Mus musculus Ilf2 Interleukin enhancer-binding factor 2 (entries 1 to 209 of 418)

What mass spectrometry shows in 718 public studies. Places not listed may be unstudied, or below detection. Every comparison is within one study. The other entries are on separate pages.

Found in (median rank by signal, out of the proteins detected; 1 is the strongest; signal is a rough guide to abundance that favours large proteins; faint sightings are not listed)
* cortical cultures: #150 of 4200 (1 study)
* spermatocytes: #210 of 7000 (1 study)
* round spermatids: #200 of 6100 (2 studies, 180 to 220)
* cortical neurons (Mus musculus with West Nile virus): #190 of 4800 (1 study)
* spinal cord stem cell cultures: #200 of 4900 (1 study)
* embryo head: #250 of 7400 (1 study)
* cortical cultures (Mus musculus with Human alphaherpesvirus 1): #190 of 4100 (1 study)
* inhibitory forebrain neurons: #230 of 3800 (1 study)
* neural retina: #390 of 6200 (2 studies, 300 to 470)
* forebrain excitatory neurons: #350 of 4700 (1 study)
* orthotopic ovarian tumor: #160 of 930 (1 study)
* CT26 cells: #240 of 2100 (1 study)
* head: #400 of 5800 (1 study)
* pluripotent stem cells: #450 of 7000 (1 study)
* retinal progenitor cells: #380 of 4700 (1 study)
* hepatoma cells: #540 of 8600 (1 study)
* somites: #510 of 7500 (1 study)
* rod photoreceptors: #200 of 1100 (1 study)
* marginal zone B cells: #420 of 4900 (1 study)
* splenic marginal zone B cells: #420 of 4900 (1 study)
* cone photoreceptors: #210 of 1100 (1 study)
* anterior presomitic mesoderm: #540 of 7500 (1 study)
* neocortex: #450 of 5100 (1 study)
* muscle stem cells: #500 of 5900 (2 studies, 450 to 550)
* bone marrow pro/pre-B cells: #430 of 4200 (1 study)
* neuroblastoma tumor: #610 of 8200 (2 studies, 520 to 700)
* CGR8 cells: #520 of 6000 (1 study)
* cortical neurons: #480 of 4900 (9 studies, middle half 440 to 640)
* posterior presomitic mesoderm: #600 of 7400 (1 study)
* glomeruli: #700 of 9700 (1 study)
* spermatogonia: #560 of 5900 (2 studies, 290 to 820)
* hematopoietic stem cells: #520 of 5100 (2 studies, 480 to 550)
* blood progenitor cells: #670 of 8300 (1 study)
* spleen B cells: #560 of 5900 (2 studies, 510 to 620)
* cortical GFP-negative cells: #470 of 3900 (2 studies, 310 to 630)
* cardiac outflow tract: #600 of 6200 (1 study)
* brainstem: #540 of 5000 (2 studies, 310 to 760)
* Y1 cells: #440 of 3400 (1 study)
* mIMCD-3 cells: #540 of 5100 (2 studies, 330 to 760)
* mixed forebrain culture: #450 of 3300 (1 study)
* thymus: #690 of 7800 (3 studies, 640 to 760)
* astrocytes: #640 of 6800 (2 studies, 360 to 930)
* podocytes: #580 of 5500 (2 studies, 560 to 600)
* small cell lung cancer cells: #600 of 5700 (1 study)
* hematopoietic progenitor cells: #650 of 6600 (1 study)
* neural progenitor cells: #400 of 2400 (3 studies, 230 to 550)
* tail tendon: #390 of 2300 (1 study)
* LM3 cells: #620 of 5800 (1 study)
* neural stem cells: #490 of 3600 (4 studies, 420 to 750)
* testis: #620 of 5500 (8 studies, middle half 490 to 690)
* gastruloids: #590 of 5000 (1 study)
* MEF cells: #600 of 5100 (1 study)
* kidney medullary cells: #550 of 4200 (1 study)
* primary neurons: #600 of 5000 (2 studies, 570 to 640)
* embryonic stem cells: #610 of 4900 (26 studies, middle half 500 to 800)
* pre-B cells: #480 of 3000 (2 studies, 440 to 510)
* lung adenocarcinoma cells: #650 of 5500 (1 study)
* dentate gyrus granule cell layer: #540 of 3700 (1 study)
* B16-F10 cells: #770 of 7400 (1 study)
* Th2 cells: #760 of 7200 (2 studies, 190 to 1300)
* cultured hippocampal neurons: #600 of 4400 (1 study)
* ovary: #750 of 6900 (2 studies, 650 to 850)
* forebrain: #790 of 7600 (1 study)
* hippocampal graft (Homo sapiens with Mus musculus): #810 of 7600 (1 study)
* CLU177 cells: #610 of 4100 (1 study)
* immortalized macrophages: #680 of 4900 (1 study)
* iKras PDAC cells: #690 of 5100 (1 study)
* retina: #590 of 3800 (14 studies, middle half 400 to 700)
* lymph node fibroblastic reticular cells: #520 of 2800 (1 study)
* hippocampal neurons: #850 of 7300 (2 studies, 580 to 1100)
* fibroblasts: #790 of 6400 (2 studies, 570 to 1000)
* CD8+ T cells: #800 of 6500 (15 studies, middle half 680 to 1100)
* activated B cells: #880 of 7800 (2 studies, 540 to 1200)
* spleen T cells: #580 of 3300 (1 study)
* embryonic cerebral cortex: #800 of 6200 (2 studies, 770 to 840)
* MIN6 cells: #770 of 5600 (2 studies, 590 to 950)
* liver endothelial cells: #660 of 4100 (1 study)
* spleen: #830 of 6300 (12 studies, middle half 760 to 1200)
* spinal cord neural stem cells: #770 of 5400 (1 study)
* mesangial cells: #620 of 3500 (1 study)
* bEnd.3 cells: #790 of 5300 (2 studies, 610 to 970)
* ML-1 cells: #900 of 7000 (1 study)
* Hoxb8 progenitor cells: #750 of 4800 (1 study)
* glomerular endothelial cells: #690 of 4000 (1 study)
* pancreatic islets: #820 of 5700 (6 studies, 670 to 1500)
* mini-oocytes: #850 of 6000 (1 study)
* mammary tumor cells: #570 of 2800 (2 studies, 540 to 600)
* colon epithelium (Mus musculus with Citrobacter rodentium): #870 of 6300 (1 study)
* muscle satellite cells: #570 of 2700 (1 study)
* microglia: #830 of 5600 (10 studies, middle half 770 to 1100)
* nucleus pulposus: #730 of 4300 (1 study)
* Pfa1 cells: #720 of 4100 (1 study)
* Neuro-2a cells: #820 of 5200 (4 studies, 560 to 970)
* T-cell blasts: #730 of 4100 (1 study)
* NSC-34 cells: #900 of 6300 (1 study)
* Ba/F3 cells: #800 of 4900 (3 studies, 580 to 1100)
* T cells: #820 of 5100 (4 studies, 560 to 1200)
* primary myoblasts: #830 of 5000 (2 studies, 540 to 1100)
* cytotoxic T cells: #950 of 6600 (5 studies, 760 to 980)
* lung fibroblasts: #990 of 7100 (1 study)
* BV-2 cells: #910 of 6000 (5 studies, 600 to 1200)
* B cells: #920 of 6000 (3 studies, 600 to 1400)
* AML12 cells: #760 of 4100 (3 studies, 630 to 1200)
* cerebellum: #900 of 5500 (9 studies, middle half 810 to 990)
* naive CD8+ T cells: #840 of 4700 (2 studies, 600 to 1100)
* spinal cord macrophages: #1100 of 8400 (1 study)
* natural killer cells: #830 of 4600 (2 studies, 680 to 990)
* suprachiasmatic nucleus: #490 of 1500 (1 study)
* fetal liver HSPCs: #780 of 3800 (1 study)
* AML cells: #960 of 5600 (1 study)
* NCU10K cells: #780 of 3600 (1 study)
* 3T3-L1 adipocytes: #710 of 3000 (1 study)
* embryonic fibroblasts: #900 of 4800 (26 studies, middle half 690 to 1100)
* bone marrow: #1000 of 6200 (3 studies, 670 to 1100)
* cultured microglia: #1100 of 7000 (1 study)
* midbrain: #940 of 5100 (1 study)
* lineage-negative bone marrow cells: #840 of 4000 (1 study)
* EpH4 cells: #560 of 1800 (1 study)
* NIH-3T3 cells: #900 of 4600 (8 studies, middle half 790 to 1100)
* cortical thymic epithelial cells: #730 of 2900 (1 study)
* intestinal organoids: #920 of 4600 (3 studies, 720 to 1300)
* large intestine: #1200 of 7300 (1 study)
* hippocampal CA pyramidal cell layer: #840 of 3800 (1 study)
* preMegE bone marrow progenitors: #900 of 4200 (1 study)
* granulosa cells: #790 of 3200 (1 study)
* pancreatic cancer organoids: #1000 of 5100 (1 study)
* ileum: #870 of 3800 (2 studies, 660 to 1100)
* preCFU-E bone marrow progenitors: #950 of 4400 (1 study)
* lens: #800 of 3100 (2 studies, 600 to 990)
* CD4+ T cells: #1200 of 6600 (8 studies, middle half 850 to 1500)
* distal colon: #1100 of 6000 (1 study)
* prefrontal cortex: #1100 of 5600 (4 studies, 490 to 1700)
* pancreatic cancer cells: #1200 of 7100 (1 study)
* stomach: #1300 of 7700 (3 studies, 1200 to 2300)
* splenic red pulp macrophages: #1200 of 6400 (1 study)
* olfactory bulb: #890 of 3600 (3 studies, 630 to 1800)
* preosteoclasts: #1100 of 5600 (1 study)
* forepaw: #870 of 3500 (1 study)
* blastocyst: #970 of 4300 (4 studies, 790 to 1400)
* kidney glomerulus: #1400 of 8800 (1 study)
* calvarial osteoblasts: #1000 of 4800 (1 study)
* brain endothelial cells: #990 of 4300 (5 studies, 490 to 1300)
* proximal colon: #1200 of 5900 (1 study)
* lung tumor-derived cells: #640 of 1800 (1 study)
* liver sinusoidal endothelial cells: #1200 of 6500 (1 study)
* MutuDC cells: #1200 of 6400 (1 study)
* lung tumor: #1100 of 5000 (2 studies, 390 to 1800)
* pancreatic epithelial cells: #1100 of 5400 (1 study)
* alveolar type 2 cells: #950 of 3700 (1 study)
* dorsal root ganglion: #1400 of 7900 (3 studies, 1100 to 1400)
* reprogrammed hepatocytes: #970 of 3800 (1 study)
* skin fibroblasts: #1200 of 5400 (1 study)
* naive CD4+ T cells: #870 of 3100 (3 studies, 300 to 1100)
* intestinal epithelial cells: #1300 of 7300 (1 study)
* brain: #1200 of 5300 (41 studies, middle half 980 to 1600)
* aortic root: #810 of 2400 (1 study)
* IMG microglial cells: #1400 of 7700 (2 studies, 1300 to 1600)
* Hepa 1-6 cells: #1300 of 6100 (2 studies, 1200 to 1300)
* colon epithelial cells: #1100 of 4700 (5 studies, 660 to 1500)
* oocytes: #990 of 3600 (4 studies, 370 to 1900)
* Th17 cells: #1100 of 4600 (2 studies, 530 to 1700)
* back skin: #1000 of 3600 (1 study)
* peritoneal macrophages: #1400 of 6800 (1 study)
* KP-1 cells: #1000 of 3600 (1 study)
* dorsal root ganglion macrophages: #730 of 1900 (1 study)
* TtT/GF cells: #760 of 2000 (1 study)
* cerebral cortex: #1200 of 4500 (15 studies, middle half 870 to 1600)
* skin: #1300 of 5500 (2 studies, 1200 to 1400)
* peripheral nerve: #940 of 2900 (1 study)
* pericytes: #1200 of 5000 (1 study)
* muscle-tendon junction: #1000 of 3400 (1 study)
* LLC cells: #1300 of 5500 (1 study)
* striatum: #1300 of 5100 (9 studies, middle half 1200 to 1600)
* RAW264.7 cells: #1300 of 5300 (3 studies, 880 to 2400)
* corpus callosum: #1300 of 5100 (2 studies, 840 to 1800)
* Hoxb8-FL cells: #930 of 2600 (1 study)
* circle of Willis: #1100 of 4000 (1 study)
* C2C12 cells: #1400 of 6100 (2 studies, 950 to 1900)
* activated T cells: #870 of 2300 (1 study)
* alveolar macrophages: #1200 of 4000 (1 study)
* bone marrow inflammatory monocytes: #1500 of 6700 (1 study)
* hypothalamus: #1100 of 3900 (9 studies, middle half 1100 to 1700)
* dentate gyrus: #1300 of 4700 (1 study)
* blood myeloid cells: #1400 of 6000 (1 study)
* embryo: #1400 of 5400 (2 studies, 470 to 2300)
* hippocampal slice culture: #790 of 1800 (1 study)
* leukemia stem cells: #1500 of 6100 (2 studies, 810 to 2100)
* gonadal adipose tissue: #1500 of 6400 (1 study)
* bone marrow-derived macrophages: #1500 of 6100 (9 studies, middle half 1300 to 1600)
* B16 cells: #1400 of 5600 (1 study)
* induced regulatory T cells: #1200 of 3800 (1 study)
* macrophages: #1400 of 5500 (2 studies, 1300 to 1600)
* lens fiber cells: #940 of 2300 (1 study)
* bone marrow monocytes: #1300 of 4100 (1 study)
* hippocampus: #1300 of 4400 (38 studies, middle half 1100 to 1600)
* lymph node T cells: #1700 of 7000 (1 study)
* subcutaneous white adipose tissue: #1500 of 6100 (3 studies, 1500 to 1600)
* cancer-associated fibroblasts: #1500 of 5500 (1 study)
* pancreas: #1700 of 7000 (3 studies, 1000 to 1900)
* C2C12 myoblasts: #820 of 1700 (1 study)
* splenic CD4+ T cells: #820 of 1700 (1 study)
* thoracic aorta: #1800 of 7900 (1 study)
* cortical astrocytes: #1300 of 3900 (2 studies, 630 to 1900)
* lung: #1500 of 5700 (19 studies, middle half 1200 to 2100)
* Pfa1 embryonic fibroblasts: #900 of 1900 (1 study)
* spinal cord: #1200 of 3300 (5 studies, 520 to 2000)
* blood basophils: #1300 of 3700 (1 study)
* submandibular gland: #1300 of 3900 (1 study)
* C2C12 myotubes: #1300 of 3700 (4 studies, 1100 to 2300)